# Perchloric acid-soluble proteome of human UL3 osteosarcoma cells

UL3 is a human osteosarcoma cell line, used here as the parental line for deleting the linker histone H1.4 gene. Cells were extracted with cold 5% perchloric acid. This recovers all H1 variants and other small, highly charged proteins while leaving most core histones and larger proteins behind. The result is a deliberately enriched fraction, not a whole-cell proteome.

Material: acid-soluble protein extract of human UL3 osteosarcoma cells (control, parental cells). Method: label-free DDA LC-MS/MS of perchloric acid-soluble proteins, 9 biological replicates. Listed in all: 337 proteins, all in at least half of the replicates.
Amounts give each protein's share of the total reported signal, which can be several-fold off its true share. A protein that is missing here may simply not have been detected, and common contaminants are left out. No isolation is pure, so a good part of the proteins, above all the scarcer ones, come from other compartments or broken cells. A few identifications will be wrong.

1. Histone 1, H1e (HIST1H1E)  610000 ppm
2. Histone H1.0 (H1-0)  93000 ppm
3. High-mobility group box 1, isoform CRA_a (HMGB1)  68000 ppm
4. High mobility group protein HMG-I/HMG-Y (HMGA1)  27000 ppm
5. Ubiquitin C (UbC)  26000 ppm
6. High-mobility group box 2 (Q5U071)  23000 ppm
7. Histone H1.2 (H1-2)  21000 ppm
8. Jupiter microtubule associated homolog 1 (JPT1)  13000 ppm
9. Superoxide dismutase (HEL-S-44)  9300 ppm
10. Histone H1.1 (H1-1)  8800 ppm
11. Nuclear ubiquitous casein and cyclin-dependent kinase substrate 1 (NUCKS1)  7100 ppm
12. Alpha-endosulfine (ENSA)  7100 ppm
13. Non-histone chromosomal protein HMG-17 (HMGN2)  5900 ppm
14. PEST proteolytic signal-containing nuclear protein (PCNP)  5700 ppm
15. SH3 domain-binding glutamic acid-rich-like protein (HEL-S-115)  4900 ppm
16. Prothymosin alpha (PTMA)  4600 ppm
17. Thioredoxin (TXN)  4100 ppm
18. Histone H1.10 (H1-10)  3400 ppm
19. 60S ribosomal protein L23a (RPL23A)  3400 ppm
20. Gamma-glutamylcyclotransferase (GGCT)  3300 ppm
21. Large ribosomal subunit protein P2 (RPLP2)  2900 ppm
22. 60S ribosomal protein L29 (RPL29)  2900 ppm
23. Epididymal secretory protein E1 (NPC2)  2800 ppm
24. High mobility group protein B3 (HMGB3)  2400 ppm
25. MARCKS-related protein (MARCKSL1)  2400 ppm
26. Putative G antigen family E member 3 (PAGE2B)  2200 ppm
27. Death-associated protein 1 (DAP)  2000 ppm
28. Non-histone chromosomal protein HMG-14 (HMGN1)  1900 ppm
29. Ubiquitin-like FUBI-ribosomal protein eS30 fusion protein (FAU)  1700 ppm
30. Jupiter microtubule associated homolog 2 (JPT2)  1600 ppm
31. G antigen 13 (GAGE13)  1500 ppm
32. Nascent polypeptide-associated complex subunit alpha, muscle-specific form (NACA)  1500 ppm
33. Parathymosin (PTMS)  1300 ppm
34. cAMP-regulated phosphoprotein 19 (ARPP19)  1200 ppm
35. Translation machinery-associated protein 7 (TMA7)  1000 ppm
36. Protein S100 (B2R5H0)  940 ppm
37. 28 kDa heat- and acid-stable phosphoprotein (PDAP1)  880 ppm
38. Alternative protein GRINL1A (GRINL1A)  850 ppm
39. Kunitz-type protease inhibitor 2 (K7EQZ3)  850 ppm
40. High mobility group nucleosome-binding domain-containing protein 5 (HMGN5)  820 ppm
41. Peptidyl-prolyl cis-trans isomerase (A8K486)  670 ppm
42. PCNA-associated factor (A0A0U1RQM0)  650 ppm
43. Fatty acid-binding protein 5 (FABP5)  620 ppm
44. Immortalization up-regulated protein (IMUP)  600 ppm
45. Protein CDV3 homolog (CDV3)  520 ppm
46. Actin, cytoplasmic 2 (ACTG1)  520 ppm
47. Eukaryotic translation initiation factor 4E-binding protein 1 (EIF4EBP1)  510 ppm
48. Negative regulator of P-body association (NBDY)  500 ppm
49. Small ubiquitin-related modifier 3 (SUMO3)  450 ppm
50. High mobility group nucleosomal binding domain 4, isoform CRA_a (HMGN4)  420 ppm
51. SH3 domain binding glutamic acid-rich protein like 3, isoform CRA_a (SH3BGRL3)  410 ppm
52. Small ribosomal subunit protein eS25 (RPS25)  410 ppm
53. Mesencephalic astrocyte-derived neurotrophic factor (MANF)  400 ppm
54. Microtubule-associated protein (MAP4)  390 ppm
55. Histone H3.3 (H3F3B)  380 ppm
56. Epididymis luminal protein 113 (HEL113)  380 ppm
57. Desmoplakin (DSP)  370 ppm
58. LRP chaperone MESD (MESD)  320 ppm
59. Ganglioside GM2 activator (GM2A)  320 ppm
60. High mobility group protein HMGI-C (HMGA2)  310 ppm
61. Nucleolin (NCL)  290 ppm
62. Histone H2B (B4DR52)  280 ppm
63. Elongation factor 1-alpha 1 (EEF1A1)  270 ppm
64. P antigen family member 5 (PAGE5)  240 ppm
65. FLYWCH family member 2 (FLYWCH2)  220 ppm
66. cDNA, FLJ92583, highly similar to Homo sapiens glycogenin (GYG), mRNA (B2R5R5)  210 ppm
67. Nucleophosmin isoform 2 (NPM1)  200 ppm
68. Small ubiquitin-related modifier 2 (SUMO2)  190 ppm
69. Epididymis luminal protein 33 (HEL-S-72p)  170 ppm
70. Transmembrane protein 263 (TMEM263)  170 ppm
71. Glyceraldehyde-3-phosphate dehydrogenase (GAPDH)  150 ppm
72. SUZ RNA-binding domain-containing (SZRD1)  150 ppm
73. High mobility group nucleosome-binding domain-containing protein 3 (HMGN3)  150 ppm
74. Leydig cell tumor 10 kDa protein homolog (C19orf53)  140 ppm
75. Heat shock protein HSP 90-beta (HSP90AB1)  140 ppm
76. Transcription factor BTF3 (BTF3)  140 ppm
77. Filamin-C (FLNC)  140 ppm
78. cDNA FLJ44463 fis, clone UTERU2024969, highly similar to Mortality factor 4-like protein 2 (B3KX14)  140 ppm
79. Lysosome-associated membrane glycoprotein 1 (LAMP1)  130 ppm
80. Peroxiredoxin-1 (PRDX1)  130 ppm
81. Small acidic protein (SMAP)  120 ppm
82. Protein SREK1IP1 (SREK1IP1)  120 ppm
83. Stathmin (A0A140VJW2)  120 ppm
84. P antigen family member 1 (PAGE1)  110 ppm
85. Transcription factor BTF3 homolog 4 (BTF3L4)  110 ppm
86. Histone H2A type 2-A (H2AC18)  99 ppm
87. Neuroblast differentiation-associated protein AHNAK (AHNAK)  98 ppm
88. Histone cluster 1, H1t (HIST1H1T)  93 ppm
89. Heterochromatin protein 1-binding protein 3 (HP1BP3)  92 ppm
90. Tubulin alpha chain (TUBA1C)  89 ppm
91. Annexin (ANXA2)  89 ppm
92. 60S ribosomal protein L36a (RPL36A)  86 ppm
93. Ribosome-binding protein 1 (RRBP1)  85 ppm
94. Filamin-A (FLNA)  84 ppm
95. PRKC apoptosis WT1 regulator protein (PAWR)  83 ppm
96. Large ribosomal subunit protein eL30 (RPL30)  83 ppm
97. Ribosomal protein S23, isoform CRA_a (RPS23)  83 ppm
98. Tyrosine-protein phosphatase non-receptor type 18 (PTPN18)  70 ppm
99. Endothelial differentiation-related factor 1 (EDF1)  70 ppm
100. UPF0235 protein C15orf40 (C15orf40)  68 ppm
101. Alpha-synuclein (SNCA)  67 ppm
102. Small EDRK-rich factor 2 (SERF2)  64 ppm
103. Eukaryotic translation initiation factor 4E binding protein 2, isoform CRA_a (EIF4EBP2)  59 ppm
104. Lysosome-associated membrane glycoprotein 2 (LAMP2)  56 ppm
105. Epididymis secretory protein Li 102 (HEL-S-102)  56 ppm
106. Cysteine-rich PDZ-binding protein (CRIPT)  55 ppm
107. Galectin-1 (LGALS1)  53 ppm
108. Ribonuclease T2 (RNASET2)  52 ppm
109. HCG1821261 (SLC12A5)  50 ppm
110. Signal recognition particle 14 kDa protein (SRP14)  49 ppm
111. KIAA1143, isoform CRA_a (KIAA1143)  48 ppm
112. Glutaredoxin (Thioltransferase), isoform CRA_c (GLRX)  48 ppm
113. Junction plakoglobin, isoform CRA_a (JUP)  47 ppm
114. Histone H4 (HIST1H4H)  45 ppm
115. P antigen family member 2 (PAGE2)  44 ppm
116. Large ribosomal subunit protein uL29 (RPL35)  44 ppm
117. Myosin-9 (MYH9)  43 ppm
118. Neurogranin (Protein kinase C substrate, RC3), isoform CRA_a (NRGN)  43 ppm
119. Melanoma antigen family D, 2, isoform CRA_a (MAGED2)  42 ppm
120. Trinucleotide repeat containing 5, isoform CRA_c (TNRC5)  37 ppm
121. Mitotic-spindle organizing protein 2A (MZT2A)  37 ppm
122. G antigen 12I (GAGE12I)  36 ppm
123. Protein disulfide-isomerase A3 (PDIA3)  35 ppm
124. Diazepam binding inhibitor, splice form 1D(2) (DBI)  33 ppm
125. Tubulin beta-4B chain (TUBB4B)  33 ppm
126. Histone H1.5 (H1-5)  33 ppm
127. Pyruvate kinase (HEL-S-30)  32 ppm
128. Alpha-enolase (ENO1)  32 ppm
129. Tubulin beta chain (TUBB)  31 ppm
130. Heterogeneous nuclear ribonucleoproteins A2/B1 (HNRNPA2B1)  31 ppm
131. Host cell factor 1 (HCFC1)  29 ppm
132. Nectin-2 (NECTIN2)  28 ppm
133. Ribosomal protein S19 (Q8WVX7)  27 ppm
134. Transgelin-2 (TAGLN2)  26 ppm
135. RAN binding protein 1, isoform CRA_g (RANBP1)  26 ppm
136. cDNA FLJ32377 fis, clone SKMUS1000014, highly similar to Polyubiquitin 9 (Q96MH4)  25 ppm
137. Heterogeneous nuclear ribonucleoprotein U (HNRNPU)  25 ppm
138. Epididymis secretory protein Li 1 (HEL-S-1)  24 ppm
139. 10 kDa heat shock protein, mitochondrial (HSPE1)  23 ppm
140. Alpha-actinin-4 (ACTN4)  23 ppm
141. Partner of Y14 and mago (PYM1)  23 ppm
142. Chromobox protein homolog 3 (CBX3)  22 ppm
143. Calmodulin-2 (CALM2)  22 ppm, seen in 8 of 9
144. Ribosomal L1 domain-containing protein 1 (RSL1D1)  22 ppm
145. Receptor-type tyrosine-protein phosphatase S (PTPRS)  21 ppm
146. cAMP-dependent protein kinase inhibitor (PKIB)  20 ppm
147. FMR1-interacting protein NUFIP2 (NUFIP2)  19 ppm
148. Ubiquitin-fold modifier 1 (UFM1)  19 ppm
149. cDNA, FLJ96580, highly similar to Homo sapiens hepatoma-derived growth factor (high-mobility group protein 1-like) (HDGF), mRNA (B2RDE8)  18 ppm
150. NADH dehydrogenase [ubiquinone] flavoprotein 3, mitochondrial (NDUFV3)  18 ppm, seen in 8 of 9
151. X-ray repair complementing defective repair in Chinese hamster cells 6 (Ku autoantigen, 70kDa), isoform CRA_a (XRCC6)  17 ppm
152. Transitional endoplasmic reticulum ATPase (VCP)  17 ppm
153. PDZ and LIM domain protein 7 (PDLIM7)  17 ppm, seen in 8 of 9
154. Nucleolar RNA helicase 2 (DDX21)  17 ppm
155. Plectin (PLEC)  17 ppm
156. cDNA FLJ78096, highly similar to Homo sapiens actin, alpha, cardiac muscle (ACTC), mRNA (A8K3K1)  16 ppm
157. Ribosomal protein eL42-like (RPL36AL)  16 ppm
158. DNA-directed RNA polymerase I subunit RPA34 (POLR1G)  16 ppm
159. Fructose-bisphosphate aldolase (ALDOA)  16 ppm
160. D-aminoacyl-tRNA deacylase (DTD1)  15 ppm
161. Histone H2A.Z (H2AZ1)  14 ppm, seen in 8 of 9
162. 60S ribosomal protein L6 (Q9HBB3)  13 ppm
163. 60S ribosomal protein L31 (RPL31)  13 ppm, seen in 8 of 9
164. Cytochrome c (CYCS)  13 ppm
165. Poly(rC)-binding protein 2 (PCBP2)  13 ppm, seen in 7 of 9
166. Splicing factor, proline- and glutamine-rich (SFPQ)  13 ppm
167. Elongation factor 2 (EEF2)  13 ppm
168. Serpin H1 (SERPINH1)  13 ppm
169. Plakophilin 1 (Ectodermal dysplasia/skin fragility syndrome), isoform CRA_a (PKP1)  13 ppm
170. DNA topoisomerase 2-alpha (TOP2A)  13 ppm
171. 40S ribosomal protein S6 (RPS6)  12 ppm
172. E3 ubiquitin-protein ligase TRIP12 (TRIP12)  12 ppm, seen in 8 of 9
173. Large ribosomal subunit protein eL13 (RPL13)  12 ppm
174. Chromosome 6 open reading frame 57 (C6orf57)  12 ppm
175. Large ribosomal subunit protein uL2 (RPL8)  12 ppm
176. Catalase (CAT)  12 ppm
177. Large ribosomal subunit protein eL8 (RPL7A)  12 ppm
178. cAMP-dependent protein kinase inhibitor (PKIG)  11 ppm
179. Collagen, type I, alpha 1, isoform CRA_a (COL1A1)  11 ppm
180. Galectin-7 (LGALS7)  11 ppm
181. P antigen family member 4 (PAGE4)  11 ppm
182. Eukaryotic translation initiation factor 3 subunit B (EIF3B)  11 ppm, seen in 8 of 9
183. LIM and SH3 protein 1, isoform CRA_b (LASP1)  11 ppm
184. Gamma-synuclein (SNCG)  11 ppm, seen in 8 of 9
185. Epididymis secretory sperm binding protein Li 89n (HEL-S-89n)  10 ppm
186. Epididymis secretory protein Li 85 (PCBP1)  10 ppm
187. Protein phosphatase inhibitor 2 (PPP1R2)  9.8 ppm
188. 40S ribosomal protein S8 (RPS8)  9.7 ppm, seen in 8 of 9
189. Treacle protein (TCOF1)  9.7 ppm
190. cDNA FLJ75154, highly similar to Homo sapiens heterogeneous nuclear ribonucleoprotein C (C1/C2), mRNA (A8K9A4)  9.7 ppm
191. Acylphosphatase (A0A140VJD7)  9.7 ppm
192. Lysozyme C (LYZ)  9.4 ppm
193. Small ribosomal subunit protein uS11 (RPS14)  9.3 ppm
194. Bifunctional glutamate/proline--tRNA ligase (EPRS1)  9.2 ppm, seen in 7 of 9
195. Spectrin beta chain (SPTBN1)  8.7 ppm
196. Alpha-ketoglutarate dehydrogenase component 4 (KGD4)  8.6 ppm, seen in 8 of 9
197. SERPINE1 mRNA binding protein 1, isoform CRA_c (SERBP1)  8.6 ppm
198. SCC-112 protein, isoform CRA_b (PDS5A)  8.3 ppm
199. Epididymis secretory sperm binding protein Li 128m (HEL-S-128m)  8.3 ppm, seen in 8 of 9
200. Large ribosomal subunit protein eL24 (RPL24)  8.3 ppm
201. HCG1818442, isoform CRA_a (MCRIP1)  7.9 ppm
202. Eukaryotic translation initiation factor 5B (EIF5B)  7.8 ppm
203. THO complex subunit 4 (ALYREF)  7.6 ppm, seen in 8 of 9
204. Protein S100 (B2R4M6)  7.5 ppm, seen in 8 of 9
205. UV excision repair protein RAD23 homolog B (RAD23B)  7.5 ppm, seen in 8 of 9
206. Dihydrolipoyllysine-residue succinyltransferase component of 2-oxoglutarate dehydrogenase complex, mitochondrial (DLST)  7.3 ppm
207. Spermatogenesis-associated protein 33 (SPATA33)  7.3 ppm
208. 28S rRNA (cytosine(4447)-C(5))-methyltransferase (NOP2)  7.2 ppm
209. EP300-interacting inhibitor of differentiation 2 (EID2)  7.2 ppm
210. Serpin peptidase inhibitor, clade E (Nexin, plasminogen activator inhibitor type 1), member 2, isoform CRA_a (SERPINE2)  7.1 ppm
211. Heterogeneous nuclear ribonucleoprotein K, isoform CRA_d (HNRPK)  6.9 ppm
212. ATP-binding cassette sub-family F member 1 (ABCF1)  6.9 ppm
213. Histone H2B type 1-J (H2BC11)  6.5 ppm, seen in 6 of 9
214. PDZ and LIM domain 5, isoform CRA_c (PDLIM5)  6.5 ppm
215. Heterogeneous nuclear ribonucleoprotein A1, isoform CRA_b (HNRPA1)  6.5 ppm, seen in 7 of 9
216. cDNA FLJ61387, highly similar to Homo sapiens conserved nuclear protein NHN1 (NHN1), mRNA (B4DTK7)  6.4 ppm, seen in 7 of 9
217. cDNA FLJ59211, highly similar to Glucosidase 2 subunit beta (B4DJQ5)  6.4 ppm, seen in 7 of 9
218. G antigen 4 (GAGE4)  6.3 ppm
219. Calnexin (CANX)  6.3 ppm
220. Far upstream element-binding protein 2 (KHSRP)  6.2 ppm
221. Microtubule-actin cross-linking factor 1, isoforms 1/2/3/5 (MACF1)  6.2 ppm
222. SET (SET)  6.2 ppm, seen in 7 of 9
223. Heterogeneous nuclear ribonucleoprotein A3 (HNRNPA3)  5.8 ppm, seen in 8 of 9
224. Protein RPL17-C18orf32 (RPL17-C18orf32)  5.7 ppm, seen in 7 of 9
225. Elongation factor 1-gamma (EEF1G)  5.5 ppm, seen in 8 of 9
226. Caldesmon (CALD1)  5.5 ppm
227. Nuclear receptor corepressor 2 (NCOR2)  5.5 ppm
228. Y-box-binding protein 3 (YBX3)  5.5 ppm, seen in 8 of 9
229. Secretoglobin family 1D member 1 (SCGB1D1)  5.4 ppm, seen in 7 of 9
230. Mitotic-spindle organizing protein 2B (MZT2B)  5.3 ppm, seen in 7 of 9
231. Small ribosomal subunit protein uS4 (RPS9)  5.3 ppm, seen in 5 of 9
232. Elongation factor 1-delta (EEF1D)  5.3 ppm
233. Lymphocyte-specific protein 1 (LSP1)  5.2 ppm
234. Corneodesmosin (A0A1U9X8X6)  5.1 ppm, seen in 5 of 9
235. Arginase-1 (ARG1)  5 ppm
236. Small ribosomal subunit protein uS5 (RPS2)  4.9 ppm
237. cDNA FLJ76863, highly similar to Homo sapiens stress-induced-phosphoprotein 1 (Hsp70/Hsp90-organizing protein) (STIP1), mRNA (A8K690)  4.8 ppm, seen in 7 of 9
238. Ezrin (EZR)  4.8 ppm
239. cDNA FLJ51188, highly similar to N-acetylglucosamine-6-sulfatase (EC3.1.6.14) (B4E284)  4.8 ppm, seen in 8 of 9
240. Prelamin-A/C (LMNA)  4.7 ppm, seen in 7 of 9
241. Epididymis secretory sperm binding protein Li 2a (HEL-S-2a)  4.6 ppm, seen in 8 of 9
242. E3 ubiquitin-protein ligase RNF13 (RNF13)  4.6 ppm, seen in 7 of 9
243. F-box only protein 50 (NCCRP1)  4.6 ppm
244. Vesicle-associated membrane protein-associated protein A (VAPA)  4.5 ppm, seen in 7 of 9
245. Myosin regulatory light chain 12A (MYL12A)  4.5 ppm, seen in 6 of 9
246. Protein S100-A14 (S100A14)  4.4 ppm, seen in 7 of 9
247. cDNA FLJ56243, highly similar to Melanoma-associated antigen 4 (B4DTE6)  4.3 ppm, seen in 8 of 9
248. Endoplasmin (HSP90B1)  4.3 ppm
249. 60S ribosomal protein L18 (RPL18)  4.2 ppm, seen in 6 of 9
250. 40S ribosomal protein S3a (RPS3A)  4.2 ppm, seen in 8 of 9
251. Autoantigen La (SSB)  4.2 ppm, seen in 6 of 9
252. Band 4.1-like protein 2 (EPB41L2)  4.2 ppm, seen in 8 of 9
253. Extracellular matrix protein 1 (ECM1)  4.1 ppm
254. HCG2044781 (PEDS1-UBE2V1)  4.1 ppm, seen in 6 of 9
255. L-lactate dehydrogenase A chain (LDHA)  3.9 ppm
256. Insulin-like growth factor-binding protein 7 (IGFBP7)  3.8 ppm, seen in 7 of 9
257. RNASEK-C17orf49 readthrough (RNASEK-C17orf49)  3.8 ppm, seen in 7 of 9
258. 14-3-3 protein zeta/delta (YWHAZ)  3.7 ppm, seen in 8 of 9
259. Large ribosomal subunit protein uL3 (RPL3)  3.7 ppm, seen in 6 of 9
260. Melanoma-associated antigen C1 (MAGEC1)  3.6 ppm, seen in 6 of 9
261. cDNA FLJ75556, highly similar to Homo sapiens ribosomal protein L14, mRNA (A8K7N0)  3.6 ppm, seen in 8 of 9
262. X-ray repair cross-complementing protein 5 (XRCC5)  3.5 ppm, seen in 6 of 9
263. Heat shock protein HSP 90-alpha (HSP90AA1)  3.5 ppm, seen in 6 of 9
264. Y-box-binding protein 1 (YBX1)  3.5 ppm, seen in 5 of 9
265. OGFR protein (OGFR)  3.5 ppm, seen in 7 of 9
266. Polyadenylate-binding protein (B3KT93)  3.4 ppm
267. WAS protein family homolog 2 (WASH2P)  3.4 ppm
268. 14-3-3 protein sigma (SFN)  3.4 ppm, seen in 6 of 9
269. Nucleosome assembly protein 1-like 1, isoform CRA_a (NAP1L1)  3.3 ppm, seen in 7 of 9
270. 60 kDa heat shock protein, mitochondrial (HSPD1)  3.3 ppm, seen in 6 of 9
271. Heterogeneous nuclear ribonucleoprotein M (HNRNPM)  3.2 ppm, seen in 8 of 9
272. L-lactate dehydrogenase (LDHB)  3.1 ppm, seen in 7 of 9
273. NAC-alpha domain-containing protein 1 (NACAD)  3.1 ppm, seen in 6 of 9
274. Cathepsin D (A0A1B0GU03)  3.1 ppm, seen in 6 of 9
275. Clathrin heavy chain (CLTC)  3.1 ppm, seen in 8 of 9
276. Adenylyl cyclase-associated protein (CAP1)  3 ppm, seen in 6 of 9
277. cDNA, FLJ95666, highly similar to Homo sapiens albumin (ALB), mRNA (B2RBS8)  3 ppm, seen in 8 of 9
278. Calreticulin, isoform CRA_b (HEL-S-99n)  2.9 ppm, seen in 6 of 9
279. RNA-binding motif protein, X chromosome (RBMX)  2.9 ppm, seen in 7 of 9
280. Cell growth-regulating nucleolar protein (A8K3Y5)  2.9 ppm, seen in 8 of 9
281. PRRC2A (A0A1U9X972)  2.9 ppm, seen in 8 of 9
282. Threonine--tRNA ligase 1, cytoplasmic (TARS1)  2.8 ppm, seen in 7 of 9
283. Protein disulfide-isomerase A6 (PDIA6)  2.8 ppm, seen in 5 of 9
284. Integrin beta-1 (ITGB1)  2.8 ppm, seen in 7 of 9
285. Endoplasmic reticulum membrane-associated RNA degradation protein (ERMARD)  2.7 ppm, seen in 5 of 9
286. Uncharacterized protein DKFZp434K0435 (DKFZp434K0435)  2.6 ppm, seen in 7 of 9
287. Chondroitin sulfate proteoglycan 4 (CSPG4)  2.6 ppm, seen in 8 of 9
288. Malate dehydrogenase (MDH2)  2.6 ppm, seen in 8 of 9
289. cDNA FLJ78142, highly similar to Homo sapiens transglutaminase 1 (K polypeptide epidermal type I, protein-glutamine-gamma-glutamyltransferase), mRNA (A8K5N5)  2.5 ppm
290. Large ribosomal subunit protein uL24 (RPL26)  2.5 ppm, seen in 7 of 9
291. cDNA FLJ41343 fis, clone BRAWH2001973 (Q6ZWC0)  2.5 ppm, seen in 6 of 9
292. Protein S100-A8 (S100A8)  2.4 ppm, seen in 7 of 9
293. Microtubule-associated protein RP/EB family member 1 (MAPRE1)  2.4 ppm, seen in 8 of 9
294. Reticulocalbin-1 (RCN1)  2.3 ppm, seen in 7 of 9
295. SAP30-binding protein (SAP30BP)  2.2 ppm
296. Lamina-associated polypeptide 2, isoform alpha (TMPO)  2.2 ppm, seen in 6 of 9
297. Heterogeneous nuclear ribonucleoprotein D0 (HNRNPD)  2.1 ppm, seen in 6 of 9
298. Protein PMS2CL (PMS2CL)  2.1 ppm, seen in 5 of 9
299. Splicing factor arginine/serine-rich 3 (SFRS3)  2 ppm, seen in 8 of 9
300. Moesin (MSN)  2 ppm, seen in 6 of 9
301. KH domain-containing, RNA-binding, signal transduction-associated protein 1 (KHDRBS1)  2 ppm, seen in 5 of 9
302. Epididymis secretory protein Li 34 (HEL-S-34)  1.9 ppm, seen in 6 of 9
303. Homeobox protein MSX-2 (MSX2)  1.8 ppm, seen in 7 of 9
304. Peptidylprolyl isomerase (B2R9U2)  1.8 ppm
305. cDNA FLJ90381 fis, clone NT2RP2005035, highly similar to Calumenin (B3KQF5)  1.7 ppm, seen in 8 of 9
306. DnaJ homolog subfamily B member 14 (DNAJB14)  1.6 ppm, seen in 8 of 9
307. HSPC142 protein, isoform CRA_a (HSPC142)  1.6 ppm, seen in 7 of 9
308. Transmembrane protein 237 (TMEM237)  1.5 ppm, seen in 7 of 9
309. Beta-2-microglobulin (B4E0X1)  1.5 ppm, seen in 8 of 9
310. Bleomycin hydrolase (BLMH)  1.5 ppm, seen in 6 of 9
311. GTP-binding nuclear protein Ran (RAN)  1.4 ppm, seen in 5 of 9
312. Voltage-dependent anion channel 2, isoform CRA_a (VDAC2)  1.4 ppm, seen in 6 of 9
313. 40S ribosomal protein SA (RPSA)  1.4 ppm, seen in 5 of 9
314. Nucleosome-remodeling factor subunit BPTF (BPTF)  1.3 ppm, seen in 5 of 9
315. Adenosylhomocysteinase (AHCY)  1.3 ppm, seen in 5 of 9
316. Protein LBH (LBH)  1.3 ppm, seen in 6 of 9
317. D-3-phosphoglycerate dehydrogenase (PHGDH)  1.3 ppm, seen in 5 of 9
318. Filamin B, beta (Actin binding protein 278), isoform CRA_a (FLNB)  1.2 ppm, seen in 5 of 9
319. cDNA FLJ50510, highly similar to Heat shock 70 kDa protein 4 (B4DH02)  1.2 ppm, seen in 6 of 9
320. Protein disulfide-isomerase (P4HB)  1.1 ppm, seen in 6 of 9
321. Testicular secretory protein Li 63 (UBE1)  1.1 ppm, seen in 8 of 9
322. Calpastatin, isoform CRA_a (CAST)  1.1 ppm, seen in 5 of 9
323. 6-phosphogluconate dehydrogenase, decarboxylating (PGD)  1.1 ppm, seen in 6 of 9
324. Tubulin alpha chain (TUBA2)  1.1 ppm, seen in 6 of 9
325. cDNA, FLJ93632, highly similar to Homo sapiens heterogeneous nuclear ribonucleoprotein R (HNRPR), mRNA (B2R7W4)  1.1 ppm, seen in 7 of 9
326. Elongation factor 1-alpha 2 (EEF1A2)  0.97 ppm, seen in 6 of 9
327. Putative nascent polypeptide-associated complex subunit alpha-like protein (NACA4P)  0.96 ppm, seen in 5 of 9
328. Uncharacterized protein C11orf24 (C11orf24)  0.91 ppm, seen in 7 of 9
329. RISC-loading complex subunit TARBP2 (TARBP2)  0.91 ppm, seen in 5 of 9
330. Testicular secretory protein Li 53 (A0A140VK53)  0.86 ppm, seen in 5 of 9
331. Histidine ammonia-lyase (HAL)  0.83 ppm, seen in 6 of 9
332. Nuclear autoantigenic sperm protein (NASP)  0.77 ppm, seen in 6 of 9
333. cDNA FLJ76254, highly similar to Homo sapiens gamma-glutamyl hydrolase (GGH), mRNA (A8K335)  0.65 ppm, seen in 7 of 9
334. Ras GTPase-activating protein-binding protein 1 (G3BP1)  0.59 ppm, seen in 5 of 9
335. cDNA FLJ56016, highly similar to C-1-tetrahydrofolate synthase, cytoplasmic (B7Z809)  0.57 ppm, seen in 6 of 9
336. Talin-1 (TLN1)  0.55 ppm, seen in 5 of 9
337. Annexin A1 (ANXA1)  0.42 ppm, seen in 5 of 9

Linker histones lead the list, and H1.4 (HIST1H1E) is by far the most abundant entry, followed among linker histones by H1.0, H1.2, H1.1 and H1.10. High-mobility-group proteins (HMGB1, HMGB2, HMGA1, HMGN family) are also prominent, along with small acidic or intrinsically disordered proteins that withstand acid, such as prothymosin alpha, parathymosin, NUCKS1, alpha-endosulfine and ARPP19. Cancer-testis antigens of the GAGE/PAGE family also appear among the abundant entries. Values are each protein's share of the total signal in this acid-soluble fraction, not absolute amounts.